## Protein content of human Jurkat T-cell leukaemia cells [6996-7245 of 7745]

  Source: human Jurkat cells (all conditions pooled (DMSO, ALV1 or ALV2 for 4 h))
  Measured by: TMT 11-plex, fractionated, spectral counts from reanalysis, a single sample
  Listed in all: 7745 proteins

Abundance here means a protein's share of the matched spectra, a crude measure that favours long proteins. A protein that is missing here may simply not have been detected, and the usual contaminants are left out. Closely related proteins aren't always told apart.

Symbol	Description	Abundance (ppm)
SRRD	SRR1-like protein	19
ZNF639	Zinc finger protein 639	19
TSR3	18S rRNA aminocarboxypropyltransferase	19
FHIP2B	FHF complex subunit HOOK-interacting protein 2B	19
NEK3	Serine/threonine-protein kinase Nek3	19
PSEN1	Presenilin-1	19
PLK4	Serine/threonine-protein kinase PLK4	19
BTBD1	BTB/POZ domain-containing protein 1	19
DOCK5	Dedicator of cytokinesis protein 5	19
HMX3	Homeobox protein HMX3	19
ETV3	ETS translocation variant 3	19
NEK2	Serine/threonine-protein kinase Nek2	19
GPSM2	G-protein-signaling modulator 2	19
HSF2	Heat shock factor protein 2	19
TSHZ1	Teashirt homolog 1	19
ADGRA3	Adhesion G protein-coupled receptor A3	19
PLEKHA3	Pleckstrin homology domain-containing family A member 3	19
EIF2AK3	Eukaryotic translation initiation factor 2-alpha kinase 3	19
METTL15	12S rRNA N(4)-cytidine methyltransferase METTL15	19
YDJC	Carbohydrate deacetylase	19
TNFRSF10B	Tumor necrosis factor receptor superfamily member 10B	19
GALNS	N-acetylgalactosamine-6-sulfatase	19
BCKDK	Branched-chain alpha-ketoacid dehydrogenase kinase	19
ZBTB39	Zinc finger and BTB domain-containing protein 39	19
ENTPD5	Nucleoside diphosphate phosphatase ENTPD5	19
GIGYF1	GRB10-interacting GYF protein 1	19
ATP1B1	Sodium/potassium-transporting ATPase subunit beta-1	19
JMJD7	Bifunctional peptidase and (3S)-lysyl hydroxylase JMJD7	19
ZFTRAF1	Zinc finger TRAF-type-containing protein 1	19
GZMA	Granzyme A	19
NDUFB7	NADH dehydrogenase [ubiquinone] 1 beta subcomplex subunit 7	19
GGT1	Glutathione hydrolase 1 proenzyme	19
CDKN3	Cyclin-dependent kinase inhibitor 3	19
DCUN1D4	DCN1-like protein 4	15
APBB2	Amyloid beta precursor protein binding family B member 2	15
ULBP1	UL16-binding protein 1	15
GFI1	Zinc finger protein Gfi-1	15
GXYLT2	Glucoside xylosyltransferase 2	15
DHRSX	Polyprenol dehydrogenase	15
MMACHC	Cyanocobalamin reductase / alkylcobalamin dealkylase	15
ING1	Inhibitor of growth protein 1	15
TMEM9B	Transmembrane protein 9B	15
RANGRF	Ran guanine nucleotide release factor	15
RNF121	E3 ubiquitin ligase RNF121	15
TMEM134	Transmembrane protein 134	15
IKZF5	Zinc finger protein Pegasus	15
CTDSP1	Carboxy-terminal domain RNA polymerase II polypeptide A small phosphatase 1	15
KXD1	KxDL motif-containing protein 1	15
SMO	Protein smoothened	15
PCMTD1	Protein-L-isoaspartate O-methyltransferase domain-containing protein 1	15
ALG14	UDP-N-acetylglucosamine transferase subunit ALG14	15
ANKRD49	Ankyrin repeat domain-containing protein 49	15
AEN	Apoptosis-enhancing nuclease	15
VMA12	Vacuolar ATPase assembly protein VMA12	15
ZNF740	Zinc finger protein 740	15
IFT20	Intraflagellar transport protein 20 homolog	15
RBM48	RNA-binding protein 48	15
FADD	FAS-associated death domain protein	15
IRF9	Interferon regulatory factor 9	15
SLC35A1	CMP-sialic acid transporter	15
YBEY	Endoribonuclease YbeY	15
FBXW4	F-box/WD repeat-containing protein 4	15
TRIM23	E3 ubiquitin-protein ligase TRIM23	15
CCNE2	G1/S-specific cyclin-E2	15
DXO	Decapping and exoribonuclease protein	15
SC5D	Lathosterol oxidase	15
TRAK2	Trafficking kinesin-binding protein 2	15
CHST10	Carbohydrate sulfotransferase 10	15
LDLRAD4	Low-density lipoprotein receptor class A domain-containing protein 4	15
LAMC3	Laminin subunit gamma-3	15
SMIM19	Small integral membrane protein 19	15
HES4	Transcription factor HES-4	15
H2AC4	Histone H2A type 1-B/E	15
POLR1H	DNA-directed RNA polymerase I subunit RPA12	15
ANAPC11	Anaphase-promoting complex subunit 11	15
HERVK_113	Endogenous retrovirus group K member 113 Pro protein	15
CD63	CD63 antigen	15
ATP6V1G2	V-type proton ATPase subunit G 2	15
HRAS	GTPase HRas	15
BET1L	BET1-like protein	15
INIP	SOSS complex subunit C	15
TMEM222	Transmembrane protein 222	15
TOMM6	Mitochondrial import receptor subunit TOM6 homolog	15
ZFAND2B	AN1-type zinc finger protein 2B	15
SLC43A3	Equilibrative nucleobase transporter 1	15
CMYA5	Cardiomyopathy-associated protein 5	15
ARL6IP1	ADP-ribosylation factor-like protein 6-interacting protein 1	15
MZT1	Mitotic-spindle organizing protein 1	15
ROMO1	Reactive oxygen species modulator 1	15
MRPL33	Large ribosomal subunit protein bL33m	15
ZBTB43	Zinc finger and BTB domain-containing protein 43	15
NPHP1	Nephrocystin-1	15
CDIPT	CDP-diacylglycerol--inositol 3-phosphatidyltransferase	15
TRAV8-2	T cell receptor alpha variable 8-2	15
MTUS1	Microtubule-associated tumor suppressor 1	15
EIF5A2	Eukaryotic translation initiation factor 5A-2	15
PKIG	cAMP-dependent protein kinase inhibitor gamma	15
CHCHD1	Small ribosomal subunit protein mS37	15
SPMIP6	Sperm microtubule inner protein 6	15
ATP5F1EP2	ATP synthase subunit epsilon-like protein, mitochondrial	15
SYNM	Synemin	15
UBE2B	Ubiquitin-conjugating enzyme E2 B	15
EI24	Etoposide-induced protein 2.4 homolog	15
CCNYL1	Cyclin-Y-like protein 1	15
GET1	Guided entry of tail-anchored proteins factor 1	15
SPA17	Sperm surface protein Sp17	15
LNX2	Ligand of Numb protein X 2	15
AMN1	Protein AMN1 homolog	15
ANKRD46	Ankyrin repeat domain-containing protein 46	15
ZBTB49	Zinc finger and BTB domain-containing protein 49	15
DRAM2	DNA damage-regulated autophagy modulator protein 2	15
LETMD1	LETM1 domain-containing protein 1	15
CCSAP	Centriole, cilia and spindle-associated protein	15
LDLRAP1	Low density lipoprotein receptor adapter protein 1	15
COX20	Cytochrome c oxidase assembly protein COX20, mitochondrial	15
LIN52	Protein lin-52 homolog	15
FAM110C	Protein FAM110C	15
NEDD8	Ubiquitin-like protein NEDD8	15
MSMO1	Methylsterol monooxygenase 1	15
SURF1	Surfeit locus protein 1	15
PTS	6-pyruvoyl tetrahydrobiopterin synthase	15
SH2D3C	SH2 domain-containing protein 3C	15
LRP2	Low-density lipoprotein receptor-related protein 2	15
YPEL5	Protein yippee-like 5	15
AIF1	Allograft inflammatory factor 1	15
GNG10	Guanine nucleotide-binding protein G(I)/G(S)/G(O) subunit gamma-10	15
ID1	DNA-binding protein inhibitor ID-1	15
CD53	Leukocyte surface antigen CD53	15
SLC2A3	Solute carrier family 2, facilitated glucose transporter member 3	15
MT-ND5	NADH-ubiquinone oxidoreductase chain 5	15
APOE	Apolipoprotein E	15
TUSC2	Tumor suppressor candidate 2	15
SS18L1	Calcium-responsive transactivator	15
PRAF2	PRA1 family protein 2	15
COCH	Cochlin	15
TRANK1	TPR and ankyrin repeat-containing protein 1	15
MRPL30	Large ribosomal subunit protein uL30m	15
CERK	Ceramide kinase	15
ZNF526	Zinc finger protein 526	15
METTL21A	Protein N-lysine methyltransferase METTL21A	15
B4GALT3	Beta-1,4-galactosyltransferase 3	15
PRKAB2	5'-AMP-activated protein kinase subunit beta-2	15
MAFG	Transcription factor MafG	15
FAM184A	Protein FAM184A	15
E2F5	Transcription factor E2F5	15
ACTBL2	Beta-actin-like protein 2	15
RNF11	RING finger protein 11	15
EMC9	ER membrane protein complex subunit 9	15
GIMAP2	GTPase IMAP family member 2	15
DNAH1	Dynein axonemal heavy chain 1	15
CLDND1	Claudin domain-containing protein 1	15
TMEM161A	Transmembrane protein 161A	15
ASNSD1	Asparagine synthetase domain-containing protein 1	15
KIAA1549	UPF0606 protein KIAA1549	15
OPA3	Optic atrophy 3 protein	15
PIGU	GPI-anchor transamidase component PIGU	15
SLC29A3	Equilibrative nucleoside transporter 3	15
APOO	MICOS complex subunit MIC26	15
PAGR1	PAXIP1-associated glutamate-rich protein 1	15
PRADC1	Protease-associated domain-containing protein 1	15
CENPK	Centromere protein K	15
VKORC1	Vitamin K epoxide reductase complex subunit 1	15
AGPAT2	1-acyl-sn-glycerol-3-phosphate acyltransferase beta	15
SLC9A7	Sodium/hydrogen exchanger 7	15
CFAP418	Cilia- and flagella-associated protein 418	15
FMC1	Protein FMC1 homolog	15
VMP1	Vacuole membrane protein 1	15
RNFT2	E3 ubiquitin-protein ligase RNFT2	15
MALSU1	Mitochondrial assembly of ribosomal large subunit protein 1	15
REEP3	Receptor expression-enhancing protein 3	15
C18orf32	UPF0729 protein C18orf32	15
TRO	Trophinin	15
ITGA1	Integrin alpha-1	15
PLCB2	1-phosphatidylinositol 4,5-bisphosphate phosphodiesterase beta-2	15
TSC22D1	TSC22 domain family protein 1	15
BTG3	Protein BTG3	15
LSAMP	Limbic system-associated membrane protein	15
ST3GAL4	CMP-N-acetylneuraminate-beta-galactosamide-alpha-2,3-sialyltransferase 4	15
SLC20A2	Sodium-dependent phosphate transporter 2	15
RASSF7	Ras association domain-containing protein 7	15
SH3BP2	SH3 domain-binding protein 2	15
UBXN2A	UBX domain-containing protein 2A	15
TBPL1	TATA box-binding protein-like 1	15
C4A	Complement C4-A	15
ZNF101	Zinc finger protein 101	15
NAGLU	Alpha-N-acetylglucosaminidase	15
MYOM2	Myomesin-2	15
ATN1	Atrophin-1	15
NUDT6	Nucleoside diphosphate-linked moiety X motif 6	15
PLCD1	1-phosphatidylinositol 4,5-bisphosphate phosphodiesterase delta-1	15
SLC26A2	Sulfate transporter	15
TGFBR1	TGF-beta receptor type-1	15
BMPR1A	Bone morphogenetic protein receptor type-1A	15
SOX5	Transcription factor SOX-5	15
ELK4	ETS domain-containing protein Elk-4	15
MYO9A	Unconventional myosin-IXa	15
GNA11	Guanine nucleotide-binding protein subunit alpha-11	15
POTEJ	POTE ankyrin domain family member J	15
PIK3R3	Phosphatidylinositol 3-kinase regulatory subunit gamma	15
SIAH1	E3 ubiquitin-protein ligase SIAH1	15
SYVN1	E3 ubiquitin-protein ligase synoviolin	15
DHDDS	Dehydrodolichyl diphosphate synthase complex subunit DHDDS	15
BCDIN3D	RNA 5'-monophosphate methyltransferase	15
SHISA2	Protein shisa-2 homolog	15
ERICH5	Glutamate-rich protein 5	15
DENND5A	DENN domain-containing protein 5A	15
TANGO2	Transport and Golgi organization protein 2 homolog	15
UQCC6	Ubiquinol-cytochrome c reductase complex assembly factor 6	15
SPRYD7	SPRY domain-containing protein 7	15
SLX4IP	Protein SLX4IP	15
TPRG1L	Tumor protein p63-regulated gene 1-like protein	15
PPP1R15B	Protein phosphatase 1 regulatory subunit 15B	15
ZBED5	Zinc finger BED domain-containing protein 5	15
SNAPC1	snRNA-activating protein complex subunit 1	15
ENOX2	Ecto-NOX disulfide-thiol exchanger 2	15
ZNF460	Zinc finger protein 460	15
MPPED2	Metallophosphoesterase MPPED2	15
STARD3	StAR-related lipid transfer protein 3	15
MBTPS1	Membrane-bound transcription factor site-1 protease	15
OGDHL	2-oxoglutarate dehydrogenase-like, mitochondrial	15
AKAP5	A-kinase anchor protein 5	15
ZNF3	Zinc finger protein 3	15
HPGD	15-hydroxyprostaglandin dehydrogenase [NAD(+)]	15
MAPKAPK5	MAP kinase-activated protein kinase 5	15
RNF130	E3 ubiquitin-protein ligase RNF130	15
PIP4P1	Type 1 phosphatidylinositol 4,5-bisphosphate 4-phosphatase	15
LRRC8B	Volume-regulated anion channel subunit LRRC8B	15
CCDC92	Coiled-coil domain-containing protein 92	15
CUL7	Cullin-7	15
CRY2	Cryptochrome-2	15
SPECC1	Cytospin-B	15
SLC27A1	Long-chain fatty acid transport protein 1	15
CASZ1	Zinc finger protein castor homolog 1	15
ZNF761	Zinc finger protein 761	15
PDIK1L	Serine/threonine-protein kinase PDIK1L	15
MAPRE3	Microtubule-associated protein RP/EB family member 3	15
PLEKHM1	Pleckstrin homology domain-containing family M member 1	15
ZNF839	Zinc finger protein 839	15
SH3BP5	SH3 domain-binding protein 5	15
JAK2	Tyrosine-protein kinase JAK2	15
HOXC4	Homeobox protein Hox-C4	15
IRF1	Interferon regulatory factor 1	15
ITGB7	Integrin beta-7	15
RORC	Nuclear receptor ROR-gamma	15
MAPK12	Mitogen-activated protein kinase 12	15
ZNF280B	Zinc finger protein 280B	15
TAF4B	Transcription initiation factor TFIID subunit 4B	15
IFNGR1	Interferon gamma receptor 1	15
PMM1	Phosphomannomutase 1	15
CYBA	Cytochrome b-245 light chain	15